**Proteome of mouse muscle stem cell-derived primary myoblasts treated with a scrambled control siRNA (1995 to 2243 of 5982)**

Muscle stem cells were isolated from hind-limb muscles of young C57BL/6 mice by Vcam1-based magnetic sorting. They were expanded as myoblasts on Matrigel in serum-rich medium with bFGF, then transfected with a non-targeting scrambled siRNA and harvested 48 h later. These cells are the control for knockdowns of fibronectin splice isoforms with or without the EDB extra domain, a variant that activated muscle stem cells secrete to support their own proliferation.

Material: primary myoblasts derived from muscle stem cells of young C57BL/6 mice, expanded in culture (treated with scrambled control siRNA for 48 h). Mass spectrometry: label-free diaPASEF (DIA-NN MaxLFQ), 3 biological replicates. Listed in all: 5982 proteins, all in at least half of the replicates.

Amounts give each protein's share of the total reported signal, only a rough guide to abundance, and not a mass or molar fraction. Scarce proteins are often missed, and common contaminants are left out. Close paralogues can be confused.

1995. Osbpl9, Oxysterol-binding protein-related protein 9 [A2A8Z1] | 79 ppm
1996. Q91V76, Ester hydrolase C11orf54 homolog | 79 ppm
1997. Nek7, Serine/threonine-protein kinase Nek7 [Q9ES74] | 79 ppm
1998. Col6a1, Collagen alpha-1(VI) chain [Q04857] | 79 ppm
1999. Hm13, Signal peptide peptidase [Q9D8V0] | 79 ppm
2000. Mea1, Male-enhanced antigen 1 [Q64327] | 79 ppm
2001. Srsf6, Serine/arginine-rich splicing factor 6 [Q3TWW8] | 79 ppm
2002. Aldh3a2, Aldehyde dehydrogenase family 3 member A2 [P47740] | 79 ppm
2003. Otud6b, Deubiquitinase OTUD6B [Q8K2H2] | 79 ppm
2004. Pdhx, Pyruvate dehydrogenase protein X component, mitochondrial [Q8BKZ9] | 79 ppm
2005. Sun2, SUN domain-containing protein 2 [Q8BJS4] | 79 ppm
2006. Ndufs5, NADH dehydrogenase [ubiquinone] iron-sulfur protein 5 [Q99LY9] | 79 ppm
2007. Vps25, Vacuolar protein-sorting-associated protein 25 [Q9CQ80] | 79 ppm
2008. Sra1, Steroid receptor RNA activator 1 [Q80VJ2] | 79 ppm
2009. Rhog, Rho-related GTP-binding protein RhoG [P84096] | 79 ppm
2010. Map6, Microtubule-associated protein 6 [Q7TSJ2] | 79 ppm
2011. Adprs, ADP-ribosylhydrolase ARH3 [Q8CG72] | 79 ppm
2012. Amacr, Alpha-methylacyl-CoA racemase [O09174] | 79 ppm
2013. Wdr36, WD repeat domain 36 [Q3TA68] | 78 ppm
2014. Btaf1, B-TFIID TATA-box binding protein associated factor 1 [E9QAE3] | 78 ppm
2015. Gemin5, Gem-associated protein 5 [Q8BX17] | 78 ppm
2016. Chlsn, Cholesin [Q9CXL3] | 78 ppm
2017. Srp19, Signal recognition particle 19 kDa protein [G5E8T3] | 78 ppm
2018. Prrc1, Protein PRRC1 [Q3UPH1] | 78 ppm
2019. Gtpbp4, GTP-binding protein 4 [Q99ME9] | 78 ppm
2020. Eif2d, Eukaryotic translation initiation factor 2D [Q61211] | 78 ppm
2021. Nxn, Nucleoredoxin [P97346] | 78 ppm
2022. Limd2, LIM domain-containing protein 2 [Q8BGB5] | 78 ppm
2023. Myadm, Myeloid-associated differentiation marker [O35682] | 78 ppm
2024. Hspb6, Heat shock protein beta-6 [Q5EBG6] | 78 ppm
2025. Mrpl46, Large ribosomal subunit protein mL46 [Q9EQI8] | 78 ppm
2026. Map2k4, Dual specificity mitogen-activated protein kinase kinase 4 [P47809] | 78 ppm
2027. Letm1, Mitochondrial proton/calcium exchanger protein [Q9Z2I0] | 78 ppm
2028. Tcaf2, TRPM8 channel-associated factor 2 [Q921K8] | 78 ppm
2029. Polr2m, Polymerase (RNA) II (DNA directed) polypeptide M [A0A3B2WBC6] | 78 ppm
2030. Ankfy1, Rabankyrin-5 [Q810B6] | 78 ppm
2031. Pygm, Glycogen phosphorylase, muscle form [Q9WUB3] | 78 ppm
2032. Atp5mk, ATP synthase F(0) complex subunit k, mitochondrial [Q78IK2] | 78 ppm
2033. Cd2ap, CD2-associated protein [Q9JLQ0] | 78 ppm
2034. Fam98a, Protein FAM98A [Q3TJZ6] | 78 ppm
2035. Tor1aip1, Torsin-1A-interacting protein 1 [Q921T2] | 78 ppm
2036. Mrpl37, Large ribosomal subunit protein mL37 [Q921S7] | 78 ppm
2037. Cdc40, Pre-mRNA-processing factor 17 [Q9DC48] | 78 ppm
2038. Pus1, Pseudouridylate synthase 1 homolog [Q9WU56] | 77 ppm
2039. Parn, Poly(A)-specific ribonuclease PARN [Q8VDG3] | 77 ppm
2040. Strn, Striatin [O55106] | 77 ppm
2041. Rpa2, Replication protein A 32 kDa subunit [Q62193] | 77 ppm
2042. Parvb, Beta-parvin [Q9ES46] | 77 ppm
2043. Maged1, Melanoma-associated antigen D1 [Q9QYH6] | 77 ppm
2044. Nudt4, Diphosphoinositol polyphosphate phosphohydrolase 2 [Q8R2U6] | 77 ppm
2045. Hypk, Huntingtin-interacting protein K [Q9CR41] | 77 ppm
2046. Fahd1, Oxaloacetate tautomerase FAHD1, mitochondrial [Q8R0F8] | 77 ppm
2047. Pus7, Pseudouridylate synthase 7 homolog [Q91VU7] | 77 ppm
2048. Bag1, BAG family molecular chaperone regulator 1 [Q60739] | 77 ppm
2049. Sf3b6, Splicing factor 3B subunit 6 [P59708] | 77 ppm
2050. Wasf2, Actin-binding protein WASF2 [Q8BH43] | 77 ppm
2051. Rgs12, Regulator of G-protein signaling 12 [Q8CGE9] | 77 ppm
2052. Mrpl17, Large ribosomal subunit protein bL17m [Q9D8P4] | 77 ppm
2053. Cab39, Calcium-binding protein 39 [Q06138] | 77 ppm
2054. Mthfd2, Bifunctional methylenetetrahydrofolate dehydrogenase/cyclohydrolase, mitochondrial [P18155] | 76 ppm
2055. Ddx56, Probable ATP-dependent RNA helicase DDX56 [Q9D0R4] | 76 ppm
2056. Dock7, Dedicator of cytokinesis protein 7 [Q8R1A4] | 76 ppm
2057. Fads3, Fatty acid desaturase 3 [Q9JJE7] | 76 ppm
2058. Nup37, Nucleoporin Nup37 [Q9CWU9] | 76 ppm
2059. Ap1b1, AP-1 complex subunit beta-1 [O35643] | 76 ppm
2060. Tex264, Testis-expressed protein 264 homolog [E9Q137] | 76 ppm
2061. B2m, Beta-2-microglobulin [P01887] | 76 ppm
2062. Dctn4, Dynactin subunit 4 [Q8CBY8] | 76 ppm
2063. Gusb, Beta-glucuronidase [P12265] | 76 ppm
2064. Nenf, Neudesin [Q9CQ45] | 76 ppm
2065. Zng1, Zinc-regulated GTPase metalloprotein activator 1 [Q8VEH6] | 76 ppm
2066. Golga2, Golgin subfamily A member 2 [Q921M4] | 76 ppm
2067. Tmem65, Transmembrane protein 65 [Q4VAE3] | 76 ppm
2068. Slc12a4, Solute carrier family 12 member 4 [Q9JIS8] | 76 ppm
2069. Tmed2, Transmembrane emp24 domain-containing protein 2 [Q9R0Q3] | 75 ppm
2070. Q922M7, Ashwin | 75 ppm
2071. Exosc8, Exosome complex component RRP43 [Q9D753] | 75 ppm
2072. Emc4, ER membrane protein complex subunit 4 [Q9CZX9] | 75 ppm
2073. Dap3, Small ribosomal subunit protein mS29 [Q9ER88] | 75 ppm
2074. Tfg, TFG protein [Q9Z1A1] | 75 ppm
2075. Hspa14, Heat shock 70 kDa protein 14 [Q99M31] | 75 ppm
2076. Adnp, Activity-dependent neuroprotector homeobox protein [Q9Z103] | 75 ppm
2077. Vps35l, VPS35 endosomal protein-sorting factor-like [Q8BWQ6] | 75 ppm
2078. Ppp1r12a, Protein phosphatase 1 regulatory subunit 12A [Q9DBR7] | 75 ppm
2079. Grwd1, Glutamate-rich WD repeat-containing protein 1 [Q810D6] | 75 ppm
2080. Prpf38a, Pre-mRNA-splicing factor 38A [Q4FK66] | 75 ppm
2081. Ncapd2, Condensin complex subunit 1 [Q8K2Z4] | 75 ppm
2082. Srpk1, SRSF protein kinase 1 [O70551] | 75 ppm
2083. Rbx1, E3 ubiquitin-protein ligase RBX1 [P62878] | 75 ppm
2084. Mpst, 3-mercaptopyruvate sulfurtransferase [Q99J99] | 75 ppm
2085. Flot1, Flotillin-1 [O08917] | 75 ppm
2086. Rtn2, Reticulon-2 [O70622] | 75 ppm
2087. P3h1, Prolyl 3-hydroxylase 1 [Q3V1T4] | 75 ppm
2088. Mrps7, Small ribosomal subunit protein uS7m [Q80X85] | 75 ppm
2089. Exosc10, Exosome complex component 10 [P56960] | 75 ppm
2090. Rcn3, Reticulocalbin-3 [Q8BH97] | 75 ppm
2091. Mrpl45, Large ribosomal subunit protein mL45 [Q9D0Q7] | 74 ppm
2092. Ndufs4, NADH dehydrogenase [ubiquinone] iron-sulfur protein 4, mitochondrial [Q9CXZ1] | 74 ppm
2093. Usp8, Ubiquitin carboxyl-terminal hydrolase 8 [Q80U87] | 74 ppm
2094. Edf1, Endothelial differentiation-related factor 1 [Q9JMG1] | 74 ppm
2095. Dhx30, ATP-dependent RNA helicase DHX30 [Q99PU8] | 74 ppm
2096. Gmppb, Mannose-1-phosphate guanylyltransferase catalytic subunit beta [Q8BTZ7] | 74 ppm
2097. Cxadr, Coxsackievirus and adenovirus receptor homolog [P97792] | 74 ppm
2098. Ccdc22, Coiled-coil domain-containing protein 22 [Q9JIG7] | 74 ppm
2099. Nek9, Serine/threonine-protein kinase Nek9 [Q8K1R7] | 74 ppm
2100. Tmco1, Calcium load-activated calcium channel [Q921L3] | 74 ppm
2101. Snapin, SNARE-associated protein Snapin [Q9Z266] | 74 ppm
2102. Fabp3, Fatty acid-binding protein, heart [P11404] | 74 ppm
2103. Numa1, Nuclear mitotic apparatus protein 1 [E9Q7G0] | 74 ppm
2104. Poldip3, Polymerase delta-interacting protein 3 [Q8BG81] | 74 ppm
2105. Gmfb, Glia maturation factor beta [Q9CQI3] | 74 ppm
2106. Nck1, SH2/SH3 adapter protein Nck1 [Q99M51] | 74 ppm
2107. Sumf2, Inactive C-alpha-formylglycine-generating enzyme 2 [Q8BPG6] | 74 ppm
2108. Exosc2, Exosome complex component RRP4 [Q8VBV3] | 74 ppm
2109. Ikbip, Inhibitor of nuclear factor kappa-B kinase-interacting protein [Q9DBZ1] | 74 ppm
2110. Ints2, Integrator complex subunit 2 [Q80UK8] | 74 ppm
2111. Arl1, ADP-ribosylation factor-like protein 1 [P61211] | 74 ppm
2112. Hbs1l, HBS1-like protein [Q69ZS7] | 74 ppm
2113. Supt5h, Transcription elongation factor SPT5 [O55201] | 74 ppm
2114. Srprb, Signal recognition particle receptor subunit beta [P47758] | 74 ppm
2115. Ccnd1, G1/S-specific cyclin-D1 [P25322] | 74 ppm
2116. Prim1, DNA primase small subunit [P20664] | 73 ppm
2117. Trim72, Tripartite motif-containing protein 72 [Q1XH17] | 73 ppm
2118. Wdr43, WD repeat-containing protein 43 [Q6ZQL4] | 73 ppm
2119. Kpna3, Importin subunit alpha-4 [O35344] | 73 ppm
2120. Mvb12a, Multivesicular body subunit 12A [Q78HU3] | 73 ppm
2121. Scyl1, N-terminal kinase-like protein [Q9EQC5] | 73 ppm
2122. Glrx5, Glutaredoxin-related protein 5, mitochondrial [Q80Y14] | 73 ppm
2123. Phax, Phosphorylated adapter RNA export protein [Q9JJT9] | 73 ppm
2124. Casp7, Caspase-7 [P97864] | 73 ppm
2125. Cttnbp2nl, CTTNBP2 N-terminal-like protein [Q99LJ0] | 73 ppm
2126. Nufip2, FMR1-interacting protein NUFIP2 [Q5F2E7] | 73 ppm
2127. Mrpl22, Large ribosomal subunit protein uL22m [Q8BU88] | 73 ppm
2128. Ptpn12, Tyrosine-protein phosphatase non-receptor type 12 [P35831] | 73 ppm
2129. Irgq, Immunity-related GTPase family Q protein [Q8VIM9] | 73 ppm
2130. Tlk2/Tlk1, Serine/threonine-protein kinase tousled-like 2 [O55047] | 73 ppm
2131. Relch, RAB11-binding protein RELCH [Q148V7] | 73 ppm
2132. Ttc4, Tetratricopeptide repeat protein 4 [Q8R3H9] | 73 ppm
2133. Fermt2, Fermitin family homolog 2 [Q8CIB5] | 73 ppm
2134. Pdxk, Pyridoxal kinase [Q8K183] | 73 ppm
2135. Wdr3, WD repeat-containing protein 3 [Q8BHB4] | 73 ppm
2136. Gabpa, GA-binding protein alpha chain [Q00422] | 73 ppm
2137. Wdr82, WD repeat-containing protein 82 [Q8BFQ4] | 73 ppm
2138. Hk2, Hexokinase-2 [O08528] | 73 ppm
2139. Zbtb20, Zinc finger and BTB domain-containing protein 20 [Q8K0L9] | 72 ppm
2140. Cpsf1, Cleavage and polyadenylation specificity factor subunit 1 [Q9EPU4] | 72 ppm
2141. H1-2, Histone H1.2 [P15864] | 72 ppm
2142. Rtkn, Rhotekin [Q8C6B2] | 72 ppm
2143. Abitram, Protein Abitram [Q80ZQ9] | 72 ppm
2144. Piezo1, Piezo-type mechanosensitive ion channel component 1 [E2JF22] | 72 ppm
2145. Arpc5l, Actin-related protein 2/3 complex subunit 5-like protein [Q9D898] | 72 ppm
2146. Vps26a, Vacuolar protein sorting-associated protein 26A [P40336] | 72 ppm
2147. Herc4, Probable E3 ubiquitin-protein ligase HERC4 [Q6PAV2] | 72 ppm
2148. Vps45, Vacuolar protein sorting-associated protein 45 [P97390] | 72 ppm
2149. Clasp2, CLIP-associating protein 2 [Q8BRT1] | 72 ppm
2150. Trnt1, CCA tRNA nucleotidyltransferase 1, mitochondrial [Q8K1J6] | 72 ppm
2151. Pspc1, Paraspeckle component 1 [Q8R326] | 72 ppm
2152. Ube4b, Ubiquitin conjugation factor E4 B [Q9ES00] | 72 ppm
2153. Elp1, Elongator complex protein 1 [Q7TT37] | 72 ppm
2154. Abcf3, ATP-binding cassette sub-family F member 3 [Q8K268] | 72 ppm
2155. S100a13, Protein S100-A13 [P97352] | 72 ppm
2156. Cdc42ep1, Cdc42 effector protein 1 [Q91W92] | 72 ppm
2157. Ppp2r2a, Serine/threonine-protein phosphatase 2A 55 kDa regulatory subunit B alpha isoform [Q6P1F6] | 72 ppm
2158. Ptpmt1, Phosphatidylglycerophosphatase and protein-tyrosine phosphatase 1 [Q66GT5] | 72 ppm
2159. Thumpd1, THUMP domain-containing protein 1 [Q99J36] | 72 ppm
2160. Usp10, Ubiquitin carboxyl-terminal hydrolase 10 [P52479] | 72 ppm
2161. Noc2l, NOC2 like nucleolar associated transcriptional repressor [J3QK52] | 72 ppm
2162. Nup160, Nuclear pore complex protein Nup160 [Q9Z0W3] | 71 ppm
2163. Fn1, Fibronectin [P11276] | 71 ppm
2164. Sting1, Stimulator of interferon genes protein [Q3TBT3] | 71 ppm
2165. Rab1a, Ras-related protein Rab-1A [P62821] | 71 ppm
2166. Ctr9, RNA polymerase-associated protein CTR9 homolog [Q62018] | 71 ppm
2167. Slc1a5, Amino acid transporter [Q9ESU7] | 71 ppm
2168. Hspb8, Heat shock protein beta-8 [Q9JK92] | 71 ppm
2169. Mrpl43, Large ribosomal subunit protein mL43 [Q5RL20] | 71 ppm
2170. Etfdh, Electron transfer flavoprotein-ubiquinone oxidoreductase, mitochondrial [Q921G7] | 71 ppm
2171. Lsm14a, Protein LSM14 homolog A [Q8K2F8] | 71 ppm
2172. Osbp, Oxysterol-binding protein 1 [Q3B7Z2] | 71 ppm
2173. Acbd5, Acyl-CoA-binding domain-containing protein 5 [Q5XG73] | 71 ppm
2174. Cpsf7, Cleavage and polyadenylation specificity factor subunit 7 [Q8BTV2] | 71 ppm
2175. Kif1b, Kinesin-like protein KIF1B [Q60575] | 71 ppm
2176. Nmt2, Glycylpeptide N-tetradecanoyltransferase 2 [O70311] | 71 ppm
2177. Tmx3, Protein disulfide-isomerase TMX3 [Q8BXZ1] | 71 ppm
2178. Fkbp7, Peptidyl-prolyl cis-trans isomerase FKBP7 [O54998] | 71 ppm
2179. Sart3, Spliceosome associated factor 3, U4/U6 recycling protein [Q9JLI8] | 71 ppm
2180. Bms1, BMS1 homolog, ribosome assembly protein (Yeast) [Q6PGF5] | 71 ppm
2181. Golga3, Golgin subfamily A member 3 [P55937] | 71 ppm
2182. Clpx, ATP-dependent clpX-like chaperone, mitochondrial [Q9JHS4] | 71 ppm
2183. Nle1, Notchless protein homolog 1 [Q8VEJ4] | 71 ppm
2184. Lman1, Protein ERGIC-53 [Q9D0F3] | 71 ppm
2185. Chaf1b, Chromatin assembly factor 1 subunit B [Q9D0N7] | 71 ppm
2186. Zwint, Outer kinetochore KNL1 complex subunit ZWINT [Q9CQU5] | 71 ppm
2187. Cstf1, Cleavage stimulation factor subunit 1 [Q99LC2] | 70 ppm
2188. Tbc1d23, TBC1 domain family member 23 [A0A2I3BRD1] | 70 ppm
2189. Larp7, La-related protein 7 [Q05CL8] | 70 ppm
2190. Cdk13, Cyclin-dependent kinase 13 [Q69ZA1] | 70 ppm
2191. Pip4k2c, Phosphatidylinositol 5-phosphate 4-kinase type-2 gamma [Q91XU3] | 70 ppm
2192. Gatd3, Glutamine amidotransferase-like class 1 domain-containing protein 3, mitochondrial [Q9D172] | 70 ppm
2193. St3gal1, CMP-N-acetylneuraminate-beta-galactosamide-alpha-2,3-sialyltransferase 1 [P54751] | 70 ppm
2194. Gnl3, Guanine nucleotide-binding protein-like 3 [Q8CI11] | 70 ppm
2195. Ppm1b, Protein phosphatase 1B [P36993] | 70 ppm
2196. Mpp1, 55 kDa erythrocyte membrane protein [P70290] | 70 ppm
2197. Gcdh, Glutaryl-CoA dehydrogenase, mitochondrial [Q60759] | 70 ppm
2198. Tnnt1, Troponin T, slow skeletal muscle [O88346] | 70 ppm
2199. Cwc25, Pre-mRNA-splicing factor CWC25 homolog [Q9DBF7] | 70 ppm
2200. Pgm2, Phosphopentomutase [Q7TSV4] | 70 ppm
2201. Cbfb, Core-binding factor subunit beta [Q08024] | 70 ppm
2202. Synpo2l, Synaptopodin 2-like protein [Q8BWB1] | 70 ppm
2203. Irs1, Insulin receptor substrate 1 [P35569] | 70 ppm
2204. Ctrb1, Chymotrypsinogen B [Q9CR35] | 70 ppm
2205. Psmf1, Proteasome inhibitor PI31 subunit [Q8BHL8] | 70 ppm
2206. Prpsap1, Phosphoribosyl pyrophosphate synthase-associated protein 1 [Q9D0M1] | 70 ppm
2207. Alad, Delta-aminolevulinic acid dehydratase [P10518] | 70 ppm
2208. Rer1, Protein RER1 [Q9CQU3] | 70 ppm
2209. Eps15l1, Epidermal growth factor receptor substrate 15-like 1 [Q60902] | 70 ppm
2210. Trmt6, tRNA (adenine(58)-N(1))-methyltransferase non-catalytic subunit TRM6 [Q8CE96] | 70 ppm
2211. Arfip1, Arfaptin-1 [G5E8V9] | 70 ppm
2212. Plxnb2, Plexin-B2 [B2RXS4] | 69 ppm
2213. Opa1, Dynamin-like GTPase OPA1, mitochondrial [P58281] | 69 ppm
2214. Zfp36l2, mRNA decay activator protein ZFP36L2 [P23949] | 69 ppm
2215. Arhgef1, Rho guanine nucleotide exchange factor 1 [Q61210] | 69 ppm
2216. Larp4, La-related protein 4 [Q8BWW4] | 69 ppm
2217. Pygb, Glycogen phosphorylase, brain form [Q8CI94] | 69 ppm
2218. Gnas, Guanine nucleotide-binding protein G(s) subunit alpha isoforms XLas [Q6R0H7] | 69 ppm
2219. Tln2, Talin 2 [A0A1L1SQ51] | 69 ppm
2220. Ubl4a, Ubiquitin-like protein 4A [P21126] | 69 ppm
2221. Mrps33, Small ribosomal subunit protein mS33 [Q9D2R8] | 69 ppm
2222. Abhd12, Lysophosphatidylserine lipase ABHD12 [Q99LR1] | 69 ppm
2223. Rbm24/Rbm38, RNA-binding protein 24 [D3Z4I3] | 69 ppm
2224. Nelfa, Negative elongation factor A [Q8BG30] | 69 ppm
2225. Bckdha, 2-oxoisovalerate dehydrogenase subunit alpha [Q3U3J1] | 69 ppm
2226. Acyp1, Acylphosphatase-1 [P56376] | 69 ppm
2227. Gatd1, Glutamine amidotransferase-like class 1 domain-containing protein 1 [Q8BFQ8] | 69 ppm
2228. Actr10, Actin-related protein 10 [Q9QZB7] | 69 ppm
2229. Myh1/Myh8/Myh2, Myosin-1 [Q5SX40] | 69 ppm
2230. Scaf4, SR-related and CTD-associated factor 4 [Q7TSH6] | 69 ppm
2231. Eif2b4, Translation initiation factor eIF2B subunit delta [Q61749] | 69 ppm
2232. Jmjd6, Bifunctional arginine demethylase and lysyl-hydroxylase JMJD6 [Q9ERI5] | 69 ppm
2233. Gak, Cyclin-G-associated kinase [Q99KY4] | 68 ppm
2234. Uchl3, Ubiquitin carboxyl-terminal hydrolase isozyme L3 [Q9JKB1] | 68 ppm
2235. Cltb, Clathrin light chain B [Q6IRU5] | 68 ppm
2236. Hsdl2, Hydroxysteroid dehydrogenase-like protein 2 [Q2TPA8] | 68 ppm
2237. Elac2, Zinc phosphodiesterase ELAC protein 2 [Q80Y81] | 68 ppm
2238. Ciao1, Probable cytosolic iron-sulfur protein assembly protein CIAO1 [Q99KN2] | 68 ppm
2239. Ap2a2, AP-2 complex subunit alpha-2 [P17427] | 68 ppm
2240. Akap8, A-kinase anchor protein 8 [Q9DBR0] | 68 ppm
2241. Nob1, RNA-binding protein NOB1 [Q8BW10] | 68 ppm
2242. Nmd3, 60S ribosomal export protein NMD3 [Q99L48] | 68 ppm
2243. Brk1, Protein BRICK1 [Q91VR8] | 68 ppm